# DPM1 – Dolichol-phosphate mannosyltransferase subunit 1 in Gallus gallus

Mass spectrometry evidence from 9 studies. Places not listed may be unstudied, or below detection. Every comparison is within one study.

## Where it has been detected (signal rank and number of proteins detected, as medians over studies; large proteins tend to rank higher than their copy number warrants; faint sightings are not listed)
• chondrogenic micromass culture | no. 1300 of 5900 (1 study)
• DT40 cells | no. 1400 of 5100 (2 studies, 1100 to 1800)
• brain | no. 1600 of 6300 (1 study)
• liver | no. 1700 of 5300 (1 study)
• midbrain | no. 2400 of 5800 (1 study)
• embryonic fibroblasts | no. 1600 of 2300 (1 study)
• bursa of Fabricius (Gallus gallus with Reticuloendotheliosis virus) | no. 2700 of 5600 (1 study)

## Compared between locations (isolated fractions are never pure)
• migrasomes (collagen) vs cell body, in Gallus gallus embryo cells: 2.9× higher (n=3)